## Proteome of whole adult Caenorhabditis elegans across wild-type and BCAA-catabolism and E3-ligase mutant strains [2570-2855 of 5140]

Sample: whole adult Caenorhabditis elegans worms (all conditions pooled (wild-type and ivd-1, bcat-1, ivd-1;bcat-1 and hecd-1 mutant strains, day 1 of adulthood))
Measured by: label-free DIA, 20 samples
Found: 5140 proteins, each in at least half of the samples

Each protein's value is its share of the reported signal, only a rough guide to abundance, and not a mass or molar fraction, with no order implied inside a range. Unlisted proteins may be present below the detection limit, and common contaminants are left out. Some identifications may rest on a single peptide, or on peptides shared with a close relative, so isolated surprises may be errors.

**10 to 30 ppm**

| gene name | protein name |
| --- | --- |
| aakb-2 | AMP-Activated Kinase Beta subunit |
| aat-9 | Amino Acid Transporter |
| abtm-1 | ABC Transporter, Mitochondrial |
| acs-22 | Fatty Acid CoA Synthetase family |
| air-1 | Aurora/Ipl1 Related kinase |
| arrd-14 | ARRestin Domain protein |
| atgp-1 | Amino acid Transporter GlycoProtein subunit |
| B0272.4 | Uncharacterized protein B0272.4 |
| B0280.9 | U3 small nucleolar RNA-associated protein 18 homolog |
| bca-1 | Beta carbonic anhydrase 1 |
| C01B10.6 | EGF-like domain-containing protein |
| C05D12.3 | EGF-like domain-containing protein |
| C10G8.8 | HABP4_PAI-RBP1 domain-containing protein |
| C14C6.2 | ShKT domain-containing protein |
| C14F11.6 | dTDP-4-dehydrorhamnose 3,5-epimerase |
| C16A3.6 | Protein MAK16 homolog |
| C16C10.2 | Probable U3 small nucleolar RNA-associated protein 11 |
| C17G10.1 | uS12 prolyl 3-hydroxylase |
| C29F3.7 | CUB-like domain-containing protein |
| C35D10.10 | Thioredoxin-related transmembrane protein 2 homolog |
| C36C5.5 | T20D4.11-like domain-containing protein |
| C36E6.1 | K Homology domain-containing protein |
| C39H7.1 | non-specific serine/threonine protein kinase |
| C44E4.5 | NudC domain-containing protein 1 |
| C46G7.1 | Ribonuclease kappa |
| C49C3.4 | EGF-like domain-containing protein |
| C55A6.12 | THAP4-like heme-binding beta-barrel domain-containing protein |
| C56A3.5 | Leucine-rich repeat-containing protein |
| cas-2 | Adenylyl cyclase-associated protein |
| CD4.3 | Small ribosomal subunit protein uS10 domain-containing protein |
| cdr-3 | CaDmium Responsive |
| cee-1 | Conserved Edge Expressed protein |
| CELE_D1086.9 | Filaggrin-like |
| CELE_F01D5.5 | ShKT domain-containing protein |
| CELE_F02D8.4 | Peptidase M14 carboxypeptidase A domain-containing protein |
| CELE_F10A3.17 | DUF38 domain-containing protein |
| CELE_F10B5.8 | Integrator complex subunit 11 |
| CELE_F13D12.5 | Transmembrane protein |
| CELE_F13H8.2 | Small-subunit processome Utp12 domain-containing protein |
| CELE_F15B9.10 | TPM domain-containing protein |
| CELE_F17A9.5 | NADH:flavin oxidoreductase/NADH oxidase N-terminal domain-containing protein |
| CELE_F17C8.9 | Aspartate dehydrogenase domain-containing protein |
| CELE_F20A1.10 | Transcellular chaperone signaling (X)cross tissue |
| CELE_F27C1.6 | Small-subunit processome |
| CELE_F32D8.5 | Transmembrane protein 70 homolog, mitochondrial |
| CELE_F33A8.4 | CTCHY-type domain-containing protein |
| CELE_F40F12.7 | histone acetyltransferase |
| CELE_F40F8.11 | NADAR domain-containing protein |
| CELE_F42F12.4 | 1,2-dihydroxy-3-keto-5-methylthiopentene dioxygenase |
| CELE_F49E2.2 | SH3 domain-containing protein |
| CELE_F52C12.6 | non-specific serine/threonine protein kinase |
| CELE_F53B6.4 | Major sperm protein |
| CELE_F53F1.3 | NADP-dependent oxidoreductase domain-containing protein |
| CELE_F54B8.4 | Small, acid-soluble spore protein gamma-type |
| CELE_F55C10.5 | Protein phosphatase 1 regulatory subunit 14B |
| CELE_F55G11.4 | CUB-like domain-containing protein |
| CELE_F56C9.10 | BCAS3 WD40 domain-containing protein |
| CELE_F57C2.5 | Strictosidine synthase conserved region domain-containing protein |
| CELE_F58B3.4 | NUC153 domain-containing protein |
| CELE_F58B3.6 | Interferon-related developmental regulator N-terminal domain-containing protein |
| CELE_H06H21.8 | CHK kinase-like domain-containing protein |
| CELE_H34I24.2 | CUB domain-containing protein |
| CELE_K11G9.1 | Carboxylic ester hydrolase |
| CELE_M01B12.4 | Ensconsin |
| CELE_R04F11.3 | DNA polymerase delta subunit 3 |
| CELE_R08E3.1 | EGF-like domain-containing protein |
| CELE_R13A5.10 | CMP/dCMP-type deaminase domain-containing protein |
| CELE_R31.2 | Ubiquitin-like domain-containing protein |
| CELE_T03F7.7 | CRAL-TRIO domain-containing protein |
| CELE_T04B8.5 | Solute carrier family 12 member 9 |
| CELE_T04G9.4 | L-aminoadipate-semialdehyde dehydrogenase-phosphopantetheinyl transferase |
| CELE_T04G9.7 | DUF148 domain-containing protein |
| CELE_T08B1.1 | Major facilitator superfamily (MFS) profile domain-containing protein |
| CELE_T10B5.3 | Small-subunit processome Utp12 domain-containing protein |
| CELE_T13H5.8 | Lipid scramblase CLPTM1L |
| CELE_T16G12.6 | Exportin-T |
| CELE_T20D3.3 | CHCH domain-containing protein |
| CELE_T20D4.10 | T20D4.11-like domain-containing protein |
| CELE_T22B11.4 | Protein kinase domain-containing protein |
| CELE_T22B7.7 | HotDog ACOT-type domain-containing protein |
| CELE_T24C12.3 | Carbohydrate kinase PfkB domain-containing protein |
| CELE_T26E3.4 | RWD domain-containing protein |
| CELE_T28D6.7 | START domain-containing protein 10 |
| CELE_T28H10.2 | ShKT domain-containing protein |
| CELE_W04C9.2 | MICOS complex subunit MIC13 |
| CELE_W08E3.2 | Protein CASC3 |
| CELE_W09D10.1 | Arf-GAP domain-containing protein |
| CELE_Y10G11A.1 | 5'-nucleotidase |
| CELE_Y17G7B.12 | RNA exonuclease 4 |
| CELE_Y18H1A.4 | Histidine phosphatase family protein |
| CELE_Y38C1AA.1 | Phospholipid/glycerol acyltransferase domain-containing protein |
| CELE_Y39B6A.42 | Uncharacterized protein |
| CELE_Y43C5A.2 | Fibrinogen C-terminal domain-containing protein |
| CELE_Y43F8C.7 | ER membrane protein complex subunit 10 |
| CELE_Y44E3A.4 | SH3 domain-containing protein |
| CELE_Y47D3A.29 | DNA polymerase |
| CELE_Y48B6A.13 | Diphosphomevalonate decarboxylase |
| CELE_Y48G1C.9 | Sm domain-containing protein |
| CELE_Y48G9A.9 | Protein-tyrosine-phosphatase |
| CELE_Y50D4B.4 | PAW domain-containing protein |
| CELE_Y53F4B.14 | TPX2 domain-containing protein |
| CELE_Y54G2A.45 | Fungal lipase-type domain-containing protein |
| CELE_Y54G9A.9 | HIG1 domain-containing protein |
| CELE_Y55F3AR.1 | Cytochrome OXidase assembly protein |
| CELE_Y57E12AL.6 | Uncharacterized protein |
| CELE_Y59A8B.8 | Gamma-soluble NSF attachment protein |
| CELE_Y60A3A.21 | Conserved secreted protein |
| CELE_Y62E10A.20 | Tim44-like domain-containing protein |
| CELE_Y62E10A.6 | NADPH:adrenodoxin oxidoreductase, mitochondrial |
| CELE_Y71F9AL.1 | tRNA (guanine(10)-N(2))-methyltransferase TRMT11 |
| CELE_Y97E10AR.6 | BSD domain-containing protein |
| CELE_ZK1098.11 | Protein NATD1 |
| CELE_ZK430.7 | DDB1- and CUL4-associated factor 13 |
| CELE_ZK484.3 | Histone H1 |
| CELE_ZK546.2 | Disease resistance R13L4/SHOC-2-like LRR domain-containing protein |
| CELE_ZK792.5 | Nucleolar protein 9 |
| CELE_ZK858.6 | Transmembrane 9 superfamily member |
| CELE_ZK909.3 | Guanosine-3',5'-bis(diphosphate) 3'-pyrophosphohydrolase MESH1 |
| CELE_ZK970.7 | SXP/RAL-2 family protein Ani s 5-like cation-binding domain-containing protein |
| CELE_ZK973.11 | Thioredoxin domain-containing protein |
| cfim-2 | Cleavage Factor IM (CFIm) homolog |
| chil-10 | CHItinase-Like |
| chpf-1 | Calcineurin-like EF-Hand Protein Family member |
| ckb-2 | Choline kinase B2 |
| ckb-4 | Choline Kinase B |
| clec-65 | C-type LECtin |
| clec-87 | C-type lectin domain-containing protein 87 |
| clpf-1 | Protein clpf-1 |
| cls-2 | Protein CLASP-2 |
| cnb-1 | Protein phosphatase 2B regulatory subunit cnb-1 |
| cni-1 | Protein cornichon homolog 1 |
| coa-7 | Cytochrome c oxidase assembly factor 7 homolog |
| col-42 | COLlagen |
| col-90 | Putative cuticle collagen 90 |
| coq-8 | Atypical kinase coq-8, mitochondrial |
| cpf-2 | Cleavage and Polyadenylation Factor |
| crn-1 | Flap endonuclease 1 |
| csn-1 | COP9 signalosome complex subunit 1 |
| ctg-2 | CRAL/TRIO and GOLD domain containing |
| cyn-11 | Peptidyl-prolyl cis-trans isomerase 11 |
| D1044.1 | Uncharacterized kinase-like protein D1044.1 |
| D2023.4 | Thialysine N-epsilon-acetyltransferase |
| ddb-1 | DNA damage-binding protein 1 |
| dhcr-24 | Delta(24)-sterol reductase homolog dhcr-24 |
| dhfr-1 | Putative dihydrofolate reductase |
| dhp-1 | Dihydropyrimidinase 1 |
| dhs-20 | DeHydrogenases, Short chain |
| eif-2Bgamma | Translation initiation factor eIF2B subunit gamma |
| emc-1 | EMC Endoplasmic Membrane protein Complex (Yeast EMC) homolog |
| epn-1 | EPsiN (Endocytic protein) homolog |
| exos-1 | Exosome complex component CSL4 homolog |
| exos-4.1 | Putative exosome complex component RRP41 |
| F25B5.3 | Putative cytosolic 5'-nucleotidase 3 |
| F33H2.3 | Acidic leucine-rich nuclear phosphoprotein 32-related protein 1 |
| F35C8.5 | Cholesterol 25-hydroxylase-like protein |
| F44B9.8 | Probable replication factor C subunit 5 |
| F44G4.1 | Brix domain-containing protein F44G4.1 |
| F46B6.12 | UPF0587 protein F46B6.12 |
| F55F8.3 | Periodic tryptophan protein 2 homolog |
| F56F10.1 | Putative serine protease F56F10.1 |
| fat-3 | Delta(6)-fatty-acid desaturase fat-3 |
| fbxa-64 | F-box A protein |
| fdps-1 | Farnesyl DiPhosphate Synthetase |
| fem-2 | Protein phosphatase fem-2 |
| fitm-2 | Acyl-coenzyme A diphosphatase FITM2 |
| flap-1 | FLi1-Associated Protein homolog |
| flp-28 | FMRF-Like Peptide |
| fzo-1 | Transmembrane GTPase fzo-1 |
| gbf-1 | Golgi-specific brefeldin A-resistance guanine nucleotide exchange factor 1 homolog |
| ges-1 | Gut esterase 1 |
| ggtb-1 | Probable geranylgeranyl transferase type-2 subunit beta |
| golg-4 | GOLGi associated coiled-coil protein homolog |
| gop-2 | GPN-loop GTPase 1 |
| grl-16 | GRound-Like (Grd related) |
| grl-4 | GRound-Like (Grd related) |
| gyg-2 | GlYcoGenin like |
| hacd-1 | Hydroxy-Acyl-CoA Dehydrogenase |
| haf-3 | HAlF transporter (PGP related) |
| hcf-1 | Host cell factor homolog hcf-1 |
| hda-1 | Histone deacetylase 1 |
| hex-1 | Beta-hexosaminidase A |
| hipr-1 | Huntington interacting protein related 1 |
| hlh-30 | Helix-loop-helix protein 30 |
| hmg-3 | FACT complex subunit ssrp1-B |
| hum-5 | Heavy chain, Unconventional Myosin |
| imb-2 | IMportin Beta family |
| inx-15 | Innexin |
| inx-16 | Innexin-16 |
| inx-17 | Innexin-17 |
| K07E1.1 | Probable inactive acireductone dioxygenase 2 |
| lact-3 | Beta-LACTamase domain containing |
| lin-24 | CABIT domain-containing protein |
| lmtr-5 | Late endosomal/lysosomal adaptor, Mapk (MAPK) and mToR (MTOR) activator homolog |
| lpin-1 | LiPIN (Mammalian lipodystrophy associated) homolog |
| maph-1.3 | Microtubule-Associated Protein Homolog |
| mboa-3 | Lysophospholipid acyltransferase |
| mcm-3 | DNA helicase |
| mek-1 | Dual specificity mitogen-activated protein kinase kinase mek-1 |
| mrpl-14 | Mitochondrial Ribosomal Protein, Large |
| mrpl-21 | Mitochondrial Ribosomal Protein, Large |
| mrpl-22 | Mitochondrial Ribosomal Protein, Large |
| mrpl-41 | Large ribosomal subunit protein mL41 |
| mrpl-47 | Mitochondrial Ribosomal Protein, Large |
| mrps-11 | Mitochondrial Ribosomal Protein, Small |
| mrps-30 | Mitochondrial Ribosomal Protein, Small |
| mspn-1 | Mitochondrial sorting homolog |
| mut-14 | MUTator |
| ndx-9 | NAD-capped RNA hydrolase ndx-9 |
| nol-10 | NucleOLar protein |
| npp-11 | Nuclear Pore complex Protein |
| npp-13 | Nuclear pore protein |
| npp-23 | Nuclear Pore complex Protein |
| npp-5 | Nuclear pore complex protein 5 |
| ntl-4 | NOT-Like (Yeast CCR4/NOT complex component) |
| nuaf-3 | NADH:Ubiquinone oxidoreductase Assembly Factor |
| oma-1 | CCCH-type zinc finger protein oma-1 |
| par-1 | Serine/threonine-protein kinase par-1 |
| pbo-1 | EF-hand domain-containing protein |
| pcp-5 | Prolyl carboxy peptidase like protein 5 |
| perm-3 | ER membrane protein complex subunit 4 |
| pho-1 | Intestinal acid phosphatase |
| pho-11 | Putative acid phosphatase 11 |
| pmp-1 | Peroxisomal Membrane Protein related |
| pnc-1 | Pyrazinamidase and NiCotinamidase |
| poml-4 | PON (Paraoxonase) and MEC-6 Like |
| prp-6 | Yeast PRP (Splicing factor) related |
| prx-14 | PeRoXisome assembly factor |
| puf-3 | PUF (Pumilio/FBF) domain-containing |
| puf-5 | Pumilio domain-containing protein 5 |
| puf-9 | PUF (Pumilio/FBF) domain-containing |
| qns-1 | Glutamine-dependent NAD(+) synthetase |
| rbd-1 | RBD (RNA binding domain) protein |
| rfc-4 | Replication factor C subunit 4 |
| rmd-1 | Regulator of microtubule dynamics protein 1 |
| rnh-1.0 | ribonuclease H |
| rnp-8 | RNP (RRM RNA binding domain) containing |
| rpc-11 | DNA-directed RNA polymerase subunit |
| rsr-2 | SRRM2 protein homolog rsr-2 |
| sams-5 | Probable S-adenosylmethionine synthase 5 |
| sars-2 | Seryl Amino-acyl tRNA Synthetase |
| sbp-1 | Sterol regulatory element binding protein sbp-1 |
| scav-3 | SCAVenger receptor (CD36 family) related |
| sec-24.2 | Yeast SEC homolog |
| sek-1 | Dual specificity mitogen-activated protein kinase kinase sek-1 |
| set-29 | SET (Trithorax/polycomb) domain containing |
| sfa-1 | SF1 protein |
| sftb-2 | Splicing Factor ThreeB (3b) Subunit homolog |
| skih-2 | SKI (Yeast SuperKIller) Helicase homolog |
| spd-5 | Spindle-defective protein 5 |
| spt-4 | Transcription elongation factor SPT4 |
| sptl-2 | Serine palmitoyltransferase 2 |
| srf-3 | UDP-galactose/UDP-N-acetylglucosamine transporter srf-3 |
| ssq-1 | Sperm-Specific family, class Q |
| swsn-6 | SWI/SNF nucleosome remodeling complex component |
| syx-7 | t-SNARE coiled-coil homology domain-containing protein |
| T01D1.4 | Probable inactive acireductone dioxygenase 1 |
| T26G10.1 | Putative ATP-dependent RNA helicase T26G10.1 |
| tag-267 | Major sperm protein |
| tag-297 | ShKT domain-containing protein |
| tbc-14 | TBC (Tre-2/Bub2/Cdc16) domain family |
| toca-1 | Transducer of Cdc42-dependent actin assembly protein 1 homolog |
| tpxl-1 | TPX2 (Targeting Protein for Xenopus Klp2)-Like |
| trd-1 | Tetratricopeptide repeat-containing protein trd-1 |
| tre-2 | Trehalase |
| tsp-8 | Tetraspanin |
| ttr-30 | TransThyretin-Related family domain |
| ttr-33 | Transthyretin-like protein 33 |
| ufbp-1 | DDRGK domain-containing protein 1 |
| ufc-1 | Ubiquitin-fold modifier-conjugating enzyme 1 |
| ugt-16 | UDP-glucuronosyltransferase |
| ugt-28 | UDP-GlucuronosylTransferase |
| unc-94 | Tropomodulin |
| uso-1 | USO1 (Yeast transport protein) homolog |
| vps-20 | Related to yeast Vacuolar Protein Sorting factor |
| vps-28 | Vacuolar protein sorting-associated protein 28 homolog |
| vps-29 | Vacuolar protein sorting-associated protein 29 |
| wdfy-2 | WD repeat and FYVE domain-containing protein 2 |
| Y39B6A.33 | Ribosome biogenesis protein NOP53 |
| Y45G12B.3 | L-2-hydroxyglutarate dehydrogenase, mitochondrial |
| Y48A5A.1 | Protein SHQ1 homolog |
| Y51H4A.7 | Probable urocanate hydratase |
| Y52B11A.8 | Phospholipase A2-like protein Y52B11A.8 |
| Y71F9B.2 | Phosphatidate cytidylyltransferase, mitochondrial |
| Y73F4A.1 | DOMON domain-containing protein Y73F4A.1 |
| ZK1098.4 | Translation initiation factor eIF2B subunit alpha |
| ZK353.9 | PITH domain-containing protein ZK353.9 |